**Probable JmjC domain-containing histone demethylation protein 2C (Jmjd1c) in Mus musculus**

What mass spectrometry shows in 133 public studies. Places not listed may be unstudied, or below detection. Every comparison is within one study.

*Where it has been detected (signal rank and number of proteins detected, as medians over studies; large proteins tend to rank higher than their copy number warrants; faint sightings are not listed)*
- ML-1 cells; no. 900 of 7000 (1 study)
- Hepa 1-6 cells; no. 1600 of 7800 (1 study)
- Th17 cells; no. 1900 of 6000 (1 study)
- E0771 cells; no. 2000 of 6000 (1 study)
- B cells; no. 2100 of 6800 (2 studies, 580 to 3600)
- B16-F10 cells; no. 2400 of 7400 (1 study)
- N9 microglia; no. 2400 of 6300 (1 study)
- MutuDC cells; no. 2400 of 6400 (1 study)
- Th2 cells; no. 2600 of 7200 (2 studies, 2000 to 3100)
- bone marrow inflammatory monocytes; no. 2500 of 6700 (1 study)
- blood progenitor cells; no. 2800 of 8300 (1 study)
- embryonic stem cells; no. 2200 of 5200 (21 studies, middle half 1700 to 3300)
- spinal cord stem cell cultures; no. 2200 of 4900 (1 study)
- primary myoblasts; no. 2000 of 4100 (1 study)
- BV-2 cells; no. 2500 of 6100 (2 studies, 2200 to 2800)
- NSC-34 cells; no. 2600 of 6300 (1 study)
- microglia; no. 2900 of 7000 (5 studies, 2700 to 3400)
- MH22a cells; no. 2800 of 6300 (1 study)
- embryonic fibroblasts; no. 3100 of 6900 (8 studies, middle half 2100 to 4900)
- colon epithelial cells; no. 3300 of 7300 (2 studies, 2800 to 3800)
- spinal cord neural stem cells; no. 2800 of 5400 (1 study)
- bone marrow-derived macrophages; no. 3200 of 7100 (4 studies, 1500 to 5700)
- CGR8 cells; no. 3000 of 6000 (1 study)
- gastruloids; no. 2800 of 5000 (1 study)
- lymph node T cells; no. 3400 of 7000 (1 study)
- spermatogonia; no. 3400 of 7300 (1 study)
- inhibitory forebrain neurons; no. 2500 of 3800 (1 study)
- astrocytes; no. 3100 of 5500 (1 study)
- intestine; no. 3700 of 7800 (2 studies, 3100 to 4300)
- T cells; no. 3300 of 6100 (1 study)
- NIH-3T3 cells; no. 3400 of 6200 (2 studies, 2800 to 3900)
- RAW264.7 cells; no. 3400 of 6200 (1 study)
- activated B cells; no. 3900 of 7800 (2 studies, 3400 to 4300)
- pluripotent stem cells; no. 3700 of 7000 (1 study)
- retinal progenitor cells; no. 3100 of 4700 (1 study)
- IMG microglial cells; no. 3900 of 7700 (2 studies, 3700 to 4200)
- immortalized bone marrow-derived macrophages; no. 3400 of 5700 (2 studies, 3200 to 3600)
- BMA3.1A7 cells; no. 3500 of 5500 (1 study)
- cortical GFP-negative cells; no. 3200 of 4700 (1 study)
- CD4+ T cells; no. 4000 of 7100 (2 studies, 3800 to 4100)
- round spermatids; no. 3900 of 7000 (1 study)
- spinal cord macrophages; no. 4400 of 8400 (1 study)
- spleen B cells; no. 3700 of 5900 (2 studies, 3600 to 3800)
- J774A.1 cells; no. 3700 of 5900 (1 study)
- CD8+ T cells; no. 4100 of 7200 (4 studies, 1700 to 5400)
- spermatocytes; no. 4100 of 7000 (1 study)
- hepatoma cells; no. 4600 of 8600 (1 study)
- cortical astrocytes; no. 4000 of 6500 (1 study)
- glomeruli; no. 4900 of 9700 (1 study)
- retina; no. 3900 of 5900 (2 studies, 2900 to 4800)
- liver; no. 4700 of 8500 (2 studies, 3400 to 6000)
- cytotoxic T cells; no. 4300 of 6600 (1 study)
- gonadal white adipocytes; no. 4700 of 7600 (1 study)
- thymus; no. 4900 of 8000 (1 study)
- spleen; no. 4800 of 7500 (3 studies, 2500 to 5900)
- pancreatic cancer cells; no. 4800 of 7100 (1 study)
- C2C12 cells; no. 4900 of 7200 (1 study)
- striatum; no. 5500 of 8800 (1 study)
- brain; no. 5900 of 9700 (2 studies, 5800 to 6000)
- hippocampus; no. 5600 of 8400 (1 study)
- kidney; no. 6100 of 9400 (2 studies, 5600 to 6600)
- MIN6 cells; no. 5800 of 8300 (1 study)

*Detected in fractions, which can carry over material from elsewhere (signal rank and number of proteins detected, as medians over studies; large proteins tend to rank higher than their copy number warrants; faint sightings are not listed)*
- embryonic stem cells, mitotic chromosomes; no. 520 of 3100 (1 study)
- embryonic stem cells, chromatin; no. 560 of 3400 (4 studies, 500 to 1300)
- embryonic stem cells, nuclear extract; no. 600 of 3200 (2 studies, 490 to 710)
- early differentiated embryonic stem cells, chromatin; no. 810 of 4200 (1 study)
- epiblast stem cells, chromatin; no. 800 of 4000 (1 study)
- embryonic stem cells, nucleus; no. 950 of 4900 (2 studies, 230 to 1700)

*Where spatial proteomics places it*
- nucleus, non-chromatin; E14TG2a cells

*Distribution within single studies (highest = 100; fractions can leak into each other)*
- microglia 100, BV-2 cells 13, cultured microglia 5
- fractions of neural stem cells: nucleus 100, whole 32, cytosol 25

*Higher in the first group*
- EpCAM+ colonic epithelial cells sorted from distal colon of C57BL/6 mice | wild-type C. rodentium-attached cells (6 dpi) vs uninfected | 1.3× (n=3)
- EpCAM+ colonic epithelial cells sorted from distal colon of C57BL/6 mice | CRM12 C. rodentium-attached cells (6 dpi) vs uninfected | 1.3× (n=3)
- mouse embryonic stem cells (E14TG2a) differentiated towards epiblast-like cells | 6 h of epiblast-like cell induction vs untreated | 1.7× (n=4)
- mouse embryonic stem cells (E14TG2a) differentiated towards epiblast-like cells | 24 h of epiblast-like cell induction vs untreated | 2.5× (n=4)
- mouse embryonic stem cells (E14TG2a) differentiated towards epiblast-like cells | 48 h of epiblast-like cell induction vs untreated | 2.6× (n=4)
- mouse embryonic stem cells (E14TG2a) differentiated towards epiblast-like cells | 72 h of epiblast-like cell induction vs untreated | 2.7× (n=4)
- mouse E14Tg2a embryonic stem cells | serum/LIF steady state vs 2iL ground state | 3.5× (n=3)
- mouse E14Tg2a embryonic stem cells | epiblast-like stem cells (72 h) vs 2iL ground state | 1.9× (n=3)
- mouse E14Tg2a embryonic stem cells | 2iL to serum/LIF for 1 day vs 2iL | 2.5× (n=3)
- mouse E14Tg2a embryonic stem cells | 2iL to serum/LIF for 3 days vs 2iL | 1.9× (n=3)
- mouse E14Tg2a embryonic stem cells | 2iL to serum/LIF for 7 days vs 2iL | 1.7× (n=3)
- female 1.8 XX mouse embryonic stem cells | XO vs XX wild type | 1.7× (n=6)
- epiblast-like cells differentiated for 48 h from mouse J1 embryonic stem cells vs naive mouse J1 embryonic stem cells cultured in 2i/LIF | epiblast-like cells (48 h differentiation) vs naive embryonic stem cells, both wild type | 2.1× (n=3)
- mouse embryonic stem cell-derived gastruloids | 48 h vs 0 h | 1.6× (n=3)
- intestinal epithelial cells isolated from the colon of mice | wild-type Citrobacter rodentium infection vs uninfected | 1.4× (n=2)
- liver of male C57BL/6 mice | NPLC0393 vs no NPLC0393, both with CCl4 | 1.4× (n=3)
- sorted male germ cells from mouse testis | zygotene vs leptotene spermatocytes | 1.6× (n=3)

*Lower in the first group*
- primary B cells from mouse lymph nodes | activated vs naive | 1.7× (n=3)
- mouse Ba/F3 cells expressing FLT3-ITD with the insertion in the juxtamembrane domain | quizartinib (24 h) vs untreated | 1.6× (n=4)
- mouse CD8 T cells activated and expanded in culture for 8 days | SGC-0946 vs DMSO | 1.7× (n=4)
- primary cortical neurons cultured from E16.5 C57BL/6 mouse embryos | NMDA-induced chemical LTD vs untreated | 2× (n=4)
- mouse embryonic fibroblasts and early iPSC colonies during reprogramming with Yamanaka factors | day 3 vs day 0 of reprogramming, CYLD-deficient | 1.8× (n=3)
- chromatin purified by SPACE from 46C mouse embryonic stem cells | 2i + LIF medium vs serum + LIF medium | 2.3× (n=2)
- 46C mouse embryonic stem cells | 2i + LIF medium vs serum + LIF medium | 1.7× (n=2)
- mouse embryonic stem cell-derived gastruloids | 72 h vs 0 h | 1.5× (n=3)
- mouse embryonic stem cell-derived gastruloids | 96 h vs 0 h | 1.8× (n=3)
- mouse embryonic stem cell-derived gastruloids | 120 h vs 0 h | 2.4× (n=3)
- livers of adult female mice after 24 h fasting | hepatocyte Tsc1 knockout with RagA GTP vs wild type | 1.4× (n=4)
- macrophages differentiated in culture from mouse Hoxb8 progenitors with M-CSF | LPS (100 ng/ml, 24 h) vs untrained | 1.7× (n=4)
- macrophages differentiated in culture from mouse Hoxb8 progenitors with M-CSF | poly(I:C) (10 µg/ml, 24 h) vs untrained | 1.6× (n=4)

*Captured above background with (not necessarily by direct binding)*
- pull-downs with recombinant human FLNc domains from lysates of differentiated mouse C2 myotubes | FLNc d18-21 pull-down vs FLNc d1-3 pull-down | quantified only in FLNc d18-21 bait (n=5)
- streptavidin pull-downs of nuclear lysates from mouse embryonic stem cells expressing BASU-tagged constructs | TAF3 reader-BASU pull-down vs nuclear BASU alone | 3.2× (n=4)
- mitotic lysate pellet of metaphase-arrested mouse E14Tg2a embryonic stem cells | flow-sorted mitotic chromosomes vs mitotic lysate pellet | 5.3× (n=3)
- streptavidin pull-downs from mouse embryonic stem cells stably expressing BirA* fusion proteins | BirA*-LSD1 pull-down vs BirA*-NLS, before retinoic acid | 2.1× (n=4)
- streptavidin pull-downs from mouse embryonic stem cells stably expressing BirA* fusion proteins | BirA*-LSD1 pull-down vs BirA*-NLS, retinoic acid for 24 h | 2.4× (n=4)
- streptavidin pull-downs from mouse embryonic stem cells stably expressing BirA* fusion proteins | BirA*-LSD1 pull-down vs BirA*-NLS, retinoic acid for 66 h | 2.9× (n=4)
- anti-TET1 ChIP-MS pull-downs from mouse embryonic stem cells grown in serum plus LIF | TET1 pull-down from wild-type cells vs Tet1 knockout cells | 2.4× (n=3)
- anti-FLAG pull-downs from nuclear lysates of mouse embryonic stem cells | Smarca5-FLAG pull-down vs untagged wild-type control pull-down | 2.2× (n=3)
- control-antibody and anti-ESRRB chromatin immunoprecipitates from crosslinked mouse E14 embryonic stem cells | anti-ESRRB IP vs control antibody IP, asynchronous cells | quantified only in Asyn ESRRB IP (n=3)
- streptavidin pull-downs from mouse embryonic stem cells expressing a p300 proximity-labelling fusion | biotin-labelled p300 proximity pull-down vs no-biotin control | 300× (n=6)
- streptavidin pull-downs from mouse gastruloids expressing a p300 proximity-labelling fusion | biotin-labelled p300 proximity pull-down vs no-biotin control | 19× (n=3)
- immunoprecipitates from liver nuclear extracts of mice | anti-PER2 immunoprecipitation vs IgG control, wild-type extract | 6.3× (n=2)
- immunoprecipitates from liver nuclear extracts of mice | anti-PER2 immunoprecipitation from wild-type vs Per1/2 knockout extract | 4.9× (n=2)
- streptavidin pull-downs of nuclear fractions from mouse squamous cell carcinoma cells expressing FAK | Hic-5-BirA* pull-down vs BirA* empty vector pull-down | 7.7× (n=3)

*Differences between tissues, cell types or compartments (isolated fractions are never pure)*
- fractions of E14 mouse embryonic stem cells | nuclear extract vs cytosolic fraction | 12× higher (n=2)
- FACS-sorted cells from mouse embryonic stem cell-derived gastruloids | BFP-positive vs reporter-negative cells | 5.1× higher (n=3)
- mouse neural stem cells | nucleus vs whole cell input | 3.2× higher (n=4)
- mouse neural stem cells | nucleus vs cytosol | 4× higher (n=4)

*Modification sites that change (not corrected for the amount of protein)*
- S1145 phosphorylation (Q69ZK6): cortex of 4-6 week-old mice | TrkC D240A;D242A knock-in vs wild type | 1.3× higher (n=4)
- S135 phosphorylation (Q69ZK6): 3T3-L1 adipocytes differentiated in culture from fibroblasts | insulin stimulation vs no insulin, both untreated | 1.8× higher (n=4)
- S135 phosphorylation (Q69ZK6): mouse Ba/F3 cells expressing FLT3-ITD with the insertion in the juxtamembrane domain | quizartinib (24 h) vs untreated | 4.2× lower (n=4)
- S135 phosphorylation (Q69ZK6): mouse embryonic stem cells (E14TG2a) differentiated towards epiblast-like cells | 72 h of epiblast-like cell induction vs untreated | 9.3× higher (n=4)
- S135 phosphorylation (Q69ZK6): hippocampus of adult male C57BL/6N mice | pilocarpine-induced status epilepticus vs mock treatment, both 24 h after, diazepam given to both | 1.5× higher (n=4)
- S135 phosphorylation (Q69ZK6): mouse NIH3T3 cell clones stably expressing human Erk1 | day 3 vs day 1 after plating, Erk1 R84H | 2.1× higher (n=3)
- S137 phosphorylation (Q69ZK6): mouse embryonic stem cells (E14TG2a) differentiated towards epiblast-like cells | 72 h of epiblast-like cell induction vs untreated | 4.9× higher (n=4)
- S137 phosphorylation (Q69ZK6): Erk1-knockout, Erk2-null mouse embryonic stem cells expressing analogue-sensitive Erk2 Q103A and inducible cRAF-ErT2 | 4OHT induction of cRAF-ErT2 (2 h) vs non-induced, both with DMSO | 1.7× higher (n=3)
- S138 phosphorylation (Q69ZK6): mouse embryonic stem cells (E14TG2a) differentiated towards epiblast-like cells | 72 h of epiblast-like cell induction vs untreated | 8.9× higher (n=4)
- S1789 phosphorylation (Q69ZK6): liver of adult male fasted mice with inducible hepatocyte-specific Lkb1 deletion or Cre-negative Lkb1 flox littermate controls | hepatocyte Lkb1 knockout vs wild type, fasted | quantified only in Lkb1 KO fasted (n=4)
- S1789 phosphorylation (Q69ZK6): quiescent primary lung fibroblasts from mice, grown to confluence in culture | 32 °C vs 37 °C, both in 350 mOsm/l medium | 1.3× higher (n=2)
- S1817 phosphorylation (Q69ZK6): ULK1/ULK2 double knockout mouse embryonic fibroblasts | HBSS starvation (1 h) vs fed DMEM, in ULK1-re-expressing cells | 1.6× lower (n=5)
- S191 phosphorylation (Q69ZK6): mouse 3T3-L1 adipocytes differentiated in culture | insulin (100 nM, 10 min) vs no insulin, in control cells | 8.8× higher (n=6)
- S320 and/or T322 and/or T324 phosphorylation (Q69ZK6): mouse 3T3-L1 adipocytes differentiated in culture | insulin (100 nM, 10 min) vs no insulin, in antimycin A-treated cells | 1.6× lower (n=4)
- S320 and/or T322 and/or T324 phosphorylation (Q69ZK6): mouse 3T3-L1 adipocytes differentiated in culture | chronic insulin vs untreated, both insulin-stimulated | 2.1× higher (n=4)
- S436 phosphorylation (Q69ZK6): mouse 3T3-L1 adipocytes differentiated in culture | chronic insulin vs untreated, both insulin-stimulated | 2.2× higher (n=4)
- S436 phosphorylation (Q69ZK6): mouse embryonic stem cells (E14TG2a) differentiated towards epiblast-like cells | 24 h of epiblast-like cell induction vs untreated | 2.6× higher (n=4)
- S436 phosphorylation (Q69ZK6): mouse embryonic stem cells (E14TG2a) differentiated towards epiblast-like cells | 72 h of epiblast-like cell induction vs untreated | 2.9× higher (n=4)
- S459 phosphorylation (Q69ZK6): mouse Ba/F3 pro-B cells expressing JAK2 | ruxolitinib and EPO vs EPO alone, wild-type JAK2 | 5.6× lower (n=4)
- S471 phosphorylation (Q69ZK6): mouse 3T3-L1 adipocytes differentiated in culture | chronic insulin vs untreated, both insulin-stimulated | 1.8× higher (n=4)
- S471 phosphorylation (Q69ZK6): mouse Ba/F3 pro-B cells expressing JAK2 | JAK2 V617F vs wild-type JAK2, both untreated | 1.9× lower (n=4)
- S471 phosphorylation (Q69ZK6): mouse Ba/F3 pro-B cells expressing JAK2 V617F | Ybx1 shRNA knockdown vs non-targeting shRNA | quantified only in shNT control (n=4)
- S471 phosphorylation (Q69ZK6): hippocampus of adult male C57BL/6N mice | pilocarpine-induced status epilepticus vs mock treatment, both 24 h after, diazepam given to both | 1.5× higher (n=4)
- S520 phosphorylation (Q69ZK6): mouse 3T3-L1 adipocytes differentiated in culture | insulin (100 nM, 10 min) vs no insulin, in control cells | 3.9× higher (n=6)
- S520 phosphorylation (Q69ZK6): mouse 3T3-L1 adipocytes differentiated in culture | insulin (100 nM, 10 min) vs no insulin, in dexamethasone-treated cells | 3.9× higher (n=4)
- S520 phosphorylation (Q69ZK6): mouse 3T3-L1 adipocytes differentiated in culture | insulin (100 nM, 10 min) vs no insulin, in MPQ-treated cells | 3.6× higher (n=4)
- S520 phosphorylation (Q69ZK6): mouse 3T3-L1 adipocytes differentiated in culture | insulin (100 nM, 10 min) vs no insulin, in antimycin A-treated cells | 3.4× higher (n=4); this study has 2 more such comparisons
- S996 phosphorylation (Q69ZK6): mouse embryonic stem cells (E14TG2a) differentiated towards epiblast-like cells | 72 h of epiblast-like cell induction vs untreated | 2.5× higher (n=4)
- T322 and/or T324 phosphorylation (Q69ZK6): Erk1-knockout, Erk2-null mouse embryonic stem cells expressing analogue-sensitive Erk2 Q103A and inducible cRAF-ErT2 | 1-NM-PP1 vs DMSO pretreatment, both with 4OHT induction | 1.6× higher (n=3)
- T324 phosphorylation (Q69ZK6): ULK1/ULK2 double knockout mouse embryonic fibroblasts | HBSS starvation (1 h) vs fed DMEM, in ULK1-re-expressing cells | 1.9× lower (n=5)
- T324 phosphorylation (Q69ZK6): mouse embryonic stem cells (E14TG2a) differentiated towards epiblast-like cells | 72 h of epiblast-like cell induction vs untreated | 3.3× higher (n=4)